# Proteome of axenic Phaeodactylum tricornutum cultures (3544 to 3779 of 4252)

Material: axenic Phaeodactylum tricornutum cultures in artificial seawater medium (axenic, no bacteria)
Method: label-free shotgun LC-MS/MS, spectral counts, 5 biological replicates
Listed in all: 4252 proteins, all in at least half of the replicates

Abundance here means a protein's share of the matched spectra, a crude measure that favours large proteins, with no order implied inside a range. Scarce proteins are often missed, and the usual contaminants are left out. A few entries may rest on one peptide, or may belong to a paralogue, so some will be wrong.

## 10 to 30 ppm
Id	Protein
2746668816	Ga0206392_1068 choline dehydrogenase-like flavoprotein [uncultured Rhodobacteriaceae sp. PT6CLA]
2746669205	Ga0206392_1457 NADH dehydrogenase subunit M [uncultured Rhodobacteriaceae sp. PT6CLA]
2746670035	Ga0206392_2287 myo-inositol-1(or 4)-monophosphatase [uncultured Rhodobacteriaceae sp. PT6CLA]
2746671376	Ga0206392_3628 hypothetical protein [uncultured Rhodobacteriaceae sp. PT6CLA]
AP2SIGMA	Predicted protein {ECO:0000313
AP3SIGMA	Predicted protein {ECO:0000313
APC7	Predicted protein {ECO:0000313
APC8	Predicted protein {ECO:0000313
CATR1	Caltractin {ECO:0000313
CK2_2	Predicted protein {ECO:0000313
CSN4	COP9 SigNalosome subunit 4 {ECO:0000313
DRR2	Diatom response regulator 2 {ECO:0000313
GAMMA-TUB	Tubulin gamma chain {ECO:0000256
HCL1	Hydroxymethylglutaryl-coenzyme A lyase {ECO:0000313
MCM7	Predicted protein {ECO:0000313
PGAM_5	Predicted protein {ECO:0000313
Phatr3_draftJ1216.p1	Predicted protein {ECO:0000313
Phatr3_draftJ1568.p1	Predicted protein {ECO:0000313
Phatr3_draftJ1762.p1	Predicted protein {ECO:0000313
Phatr3_draftJ218.p1	Predicted protein {ECO:0000313
Phatr3_draftJ465.p1	
Phatr3_draftJ497.p1	
Phatr3_EG00966.p1	
Phatr3_EG01095.p1	
Phatr3_EG01145.p1	
Phatr3_EG01171.p1	
Phatr3_EG01336.p1	
Phatr3_EG01533.p1	
Phatr3_EG01763.p1	
Phatr3_EG01873.p1	
Phatr3_EG01880.p1	
Phatr3_EG01920.p1	
Phatr3_EG02008.p1	
Phatr3_EG02013.p1	
Phatr3_EG02014.p1	
Phatr3_EG02120.p1	Predicted protein {ECO:0000313
Phatr3_EG02230.p1	Predicted protein {ECO:0000313
Phatr3_EG02273.p1	Predicted protein {ECO:0000313
Phatr3_EG02367.p1	Predicted protein {ECO:0000313
Phatr3_EG02369.p1	Predicted protein {ECO:0000313
Phatr3_EG02467.p1	Predicted protein {ECO:0000313
Phatr3_EG02530.p1	Predicted protein {ECO:0000313
Phatr3_EG02554.p1	Predicted protein {ECO:0000313
Phatr3_EG02583.p1	Predicted protein {ECO:0000313
Phatr3_EG02661.p1	Small nuclear ribonucleoprotein F {ECO:0000256
Phatr3_J10524.p1	Predicted protein {ECO:0000313
Phatr3_J10674.p1	
Phatr3_J11116.p1	Predicted protein {ECO:0000313
Phatr3_J11559.p1	Nad-dependent epimerase/dehydratase {ECO:0000313
Phatr3_J11916.p1	Predicted protein {ECO:0000313
Phatr3_J12043.p1	Predicted protein {ECO:0000313
Phatr3_J12234.p1	GABAR1 G protein-coupled GABA receptor {ECO:0000313
Phatr3_J12339.p1	
Phatr3_J12612.p1	
Phatr3_J12779.p1	Predicted protein {ECO:0000313
Phatr3_J12868.p1	Predicted protein {ECO:0000313
Phatr3_J13526.p1	Predicted protein {ECO:0000313
Phatr3_J13538.p1	Predicted protein {ECO:0000313
Phatr3_J13581.p1	DNA topoisomerase 2 {ECO:0000256
Phatr3_J13590.p1	Predicted protein {ECO:0000313
Phatr3_J14054.p1	Predicted protein {ECO:0000313
Phatr3_J14145.p1	
Phatr3_J14176.p1	Predicted protein {ECO:0000313
Phatr3_J14177.p1	Predicted protein {ECO:0000313
Phatr3_J14572.p1	Predicted protein {ECO:0000313
Phatr3_J15563.p1	Predicted protein {ECO:0000313
Phatr3_J15764.p1	Predicted protein {ECO:0000313
Phatr3_J16018.p1	Predicted protein {ECO:0000313
Phatr3_J17048.p1	Predicted protein {ECO:0000313
Phatr3_J17166.p1	Predicted protein {ECO:0000313
Phatr3_J1764.p1	
Phatr3_J17794.p1	
Phatr3_J18096.p1	Predicted protein {ECO:0000313
Phatr3_J1905.p1	Predicted protein {ECO:0000313
Phatr3_J20588.p1	Predicted protein {ECO:0000313
Phatr3_J21456.p1	
Phatr3_J23472.p1	
Phatr3_J23557.p1	Predicted protein {ECO:0000313
Phatr3_J24792.p1	Queuine tRNA-ribosyltransferase {ECO:0000256
Phatr3_J25184.p1	Predicted protein {ECO:0000313
Phatr3_J29561.p1	Serine/threonine-protein phosphatase {ECO:0000256
Phatr3_J31763.p1	Predicted protein {ECO:0000313
Phatr3_J31810.p1	Predicted protein {ECO:0000313
Phatr3_J32345.p1	Predicted protein {ECO:0000313
Phatr3_J32539.p1	Predicted protein {ECO:0000313
Phatr3_J32902.p1	
Phatr3_J33045.p1	Predicted protein {ECO:0000313
Phatr3_J33876.p1	Predicted protein {ECO:0000313
Phatr3_J34132.p1	
Phatr3_J34241.p1	Predicted protein {ECO:0000313
Phatr3_J34639.p1	Predicted protein {ECO:0000313
Phatr3_J34647.p1	Predicted protein {ECO:0000313
Phatr3_J35058.p1	Predicted protein {ECO:0000313
Phatr3_J35267.p1	Chitinase glycoside hydrolase family 18, ribosome-binding factor {ECO:0000313
Phatr3_J36197.p1	Predicted protein {ECO:0000313
Phatr3_J36476.p1	Predicted protein {ECO:0000313
Phatr3_J3676.p1	
Phatr3_J36844.p1	Predicted protein {ECO:0000313
Phatr3_J37532.p1	Predicted protein {ECO:0000313
Phatr3_J38196.p1	Predicted protein {ECO:0000313
Phatr3_J38508.p1	Predicted protein {ECO:0000313
Phatr3_J38679.p1	Predicted protein {ECO:0000313
Phatr3_J38786.p1	Predicted protein {ECO:0000313
Phatr3_J38928.p1	Predicted protein {ECO:0000313
Phatr3_J39466.p1	Predicted protein {ECO:0000313
Phatr3_J39474.p1	Gag-pol polyprotein {ECO:0000313
Phatr3_J40303.p1	Predicted protein {ECO:0000313
Phatr3_J40606.p1	Predicted protein {ECO:0000313
Phatr3_J40774.p1	Predicted protein {ECO:0000313
Phatr3_J40930.p1	Predicted protein {ECO:0000313
Phatr3_J41079.p1	Predicted protein {ECO:0000313
Phatr3_J42126.p1	Predicted protein {ECO:0000313
Phatr3_J42464.p1	Predicted protein {ECO:0000313
Phatr3_J42466.p1	Predicted protein {ECO:0000313
Phatr3_J42636.p1	Predicted protein {ECO:0000313
Phatr3_J42906.p1	Predicted protein {ECO:0000313
Phatr3_J43079.p1	Predicted protein {ECO:0000313
Phatr3_J43138.p1	Predicted protein {ECO:0000313
Phatr3_J43157.p1	Predicted protein {ECO:0000313
Phatr3_J43159.p1	
Phatr3_J43360.p1	Predicted protein {ECO:0000313
Phatr3_J43361.p1	
Phatr3_J43416.p1	Predicted protein {ECO:0000313
Phatr3_J43467.p1	Predicted protein {ECO:0000313
Phatr3_J43611.p1	Predicted protein {ECO:0000313
Phatr3_J43627.p1	Predicted protein {ECO:0000313
Phatr3_J43683.p1	Predicted protein {ECO:0000313
Phatr3_J43745.p1	Predicted protein {ECO:0000313
Phatr3_J43771.p1	Predicted protein {ECO:0000313
Phatr3_J43779.p1	Predicted protein {ECO:0000313
Phatr3_J43817.p1	Predicted protein {ECO:0000313
Phatr3_J43827.p1	Predicted protein {ECO:0000313
Phatr3_J43863.p1	Predicted protein {ECO:0000313
Phatr3_J44037.p1	Predicted protein {ECO:0000313
Phatr3_J44321.p1	Predicted protein {ECO:0000313
Phatr3_J44406.p1	
Phatr3_J44627.p1	
Phatr3_J44738.p1	Predicted protein {ECO:0000313
Phatr3_J44816.p1	Predicted protein {ECO:0000313
Phatr3_J44879.p1	Predicted protein {ECO:0000313
Phatr3_J44922.p1	Predicted protein {ECO:0000313
Phatr3_J44942.p1	Predicted protein {ECO:0000313
Phatr3_J44971.p1	
Phatr3_J45003.p1	Predicted protein {ECO:0000313
Phatr3_J45054.p1	Predicted protein {ECO:0000313
Phatr3_J45210.p1	Predicted protein {ECO:0000313
Phatr3_J45278.p1	Predicted protein {ECO:0000313
Phatr3_J45373.p1	Predicted protein {ECO:0000313
Phatr3_J45390.p1	Predicted protein {ECO:0000313
Phatr3_J45605.p1	Predicted protein {ECO:0000313
Phatr3_J45698.p1	Predicted protein {ECO:0000313
Phatr3_J45728.p1	Predicted protein {ECO:0000313
Phatr3_J45749.p1	Predicted protein {ECO:0000313
Phatr3_J45824.p1	Predicted protein {ECO:0000313
Phatr3_J45895.p1	Predicted protein {ECO:0000313
Phatr3_J45915.p1	Predicted protein {ECO:0000313
Phatr3_J46033.p1	Predicted protein {ECO:0000313
Phatr3_J4604.p1	Predicted protein {ECO:0000313
Phatr3_J46063.p1	Predicted protein {ECO:0000313
Phatr3_J46086.p1	Predicted protein {ECO:0000313
Phatr3_J46435.p1	Predicted protein {ECO:0000313
Phatr3_J46461.p1	Predicted protein {ECO:0000313
Phatr3_J46475.p1	Predicted protein {ECO:0000313
Phatr3_J46588.p1	Predicted protein {ECO:0000313
Phatr3_J46675.p1	Predicted protein {ECO:0000313
Phatr3_J46684.p1	Predicted protein {ECO:0000313
Phatr3_J46688.p1	Predicted protein {ECO:0000313
Phatr3_J46847.p1	Predicted protein {ECO:0000313
Phatr3_J46852.p1	Predicted protein {ECO:0000313
Phatr3_J46867.p1	Predicted protein {ECO:0000313
Phatr3_J46888.p1	Predicted protein {ECO:0000313
Phatr3_J46983.p1	Predicted protein {ECO:0000313
Phatr3_J46993.p1	Predicted protein {ECO:0000313
Phatr3_J46995.p1	Predicted protein {ECO:0000313
Phatr3_J47041.p1	Predicted protein {ECO:0000313
Phatr3_J47329.p1	Predicted protein {ECO:0000313
Phatr3_J47335.p1	
Phatr3_J47336.p1	Predicted protein {ECO:0000313
Phatr3_J47370.p1	Predicted protein {ECO:0000313
Phatr3_J4741.p1	Predicted protein {ECO:0000313
Phatr3_J47410.p1	Predicted protein {ECO:0000313
Phatr3_J47579.p1	Predicted protein {ECO:0000313
Phatr3_J47607.p1	Predicted protein {ECO:0000313
Phatr3_J47740.p1	Ribosomal protein L34 {ECO:0000256
Phatr3_J47766.p1	Predicted protein {ECO:0000313
Phatr3_J47820.p1	Predicted protein {ECO:0000313
Phatr3_J47824.p1	Predicted protein {ECO:0000313
Phatr3_J47827.p1	Predicted protein {ECO:0000313
Phatr3_J47982.p1	Predicted protein {ECO:0000313
Phatr3_J48118.p1	Predicted protein {ECO:0000313
Phatr3_J48279.p1	Predicted protein {ECO:0000313
Phatr3_J48455.p1	Predicted protein {ECO:0000313
Phatr3_J48483.p1	Predicted protein {ECO:0000313
Phatr3_J48547.p1	Predicted protein {ECO:0000313
Phatr3_J48745.p1	Predicted protein {ECO:0000313
Phatr3_J48746.p1	Predicted protein {ECO:0000313
Phatr3_J48778.p1	Predicted protein {ECO:0000313
Phatr3_J48809.p1	
Phatr3_J48941.p1	Predicted protein {ECO:0000313
Phatr3_J49073.p1	Predicted protein {ECO:0000313
Phatr3_J49200.p1	Predicted protein {ECO:0000313
Phatr3_J49243.p1	Predicted protein {ECO:0000313
Phatr3_J49244.p1	Predicted protein {ECO:0000313
Phatr3_J49265.p1	Predicted protein {ECO:0000313
Phatr3_J49387.p1	Predicted protein {ECO:0000313
Phatr3_J49414.p1	Predicted protein {ECO:0000313
Phatr3_J49630.p1	Predicted protein {ECO:0000313
Phatr3_J49672.p1	Predicted protein {ECO:0000313
Phatr3_J49712.p1	Predicted protein {ECO:0000313
Phatr3_J49767.p1	Predicted protein {ECO:0000313
Phatr3_J50116.p1	Predicted protein {ECO:0000313
Phatr3_J50132.p1	Predicted protein {ECO:0000313
Phatr3_J50292.p1	Galectin {ECO:0000256
Phatr3_J50503.p1	Predicted protein {ECO:0000313
Phatr3_J52094.p1	
Phatr3_J52304.p1	Predicted protein {ECO:0000313
Phatr3_J54435.p1	Predicted protein {ECO:0000313
Phatr3_J54528.p1	Enoyl-coa hydratase {ECO:0000313
Phatr3_J54621.p1	
Phatr3_J55004.p1	Glucoamylase {ECO:0000313
Phatr3_J5720.p1	Predicted protein {ECO:0000313
Phatr3_J6288.p1	Predicted protein {ECO:0000313
Phatr3_J6433.p1	Predicted protein {ECO:0000313
Phatr3_J6934.p1	Predicted protein {ECO:0000313
Phatr3_J8141.p1	Predicted protein {ECO:0000313
Phatr3_J8891.p1	Predicted protein {ECO:0000313
Phatr3_J8918.p1	Predicted protein {ECO:0000313
Phatr3_J9197.p1	Predicted protein {ECO:0000313
Phatr3_J9388.p1	
Phatr3_J9904.p1	Predicted protein {ECO:0000313
PTBZIP13	Predicted protein {ECO:0000313
PTD5A	Delta 5 fatty acid desaturase {ECO:0000313
RFC3	Predicted protein {ECO:0000313
RRP	Ribosomal RNA processing protein {ECO:0000313
SKP4	Sensor kinase protein 4 {ECO:0000313
SYTB	Predicted protein {ECO:0000313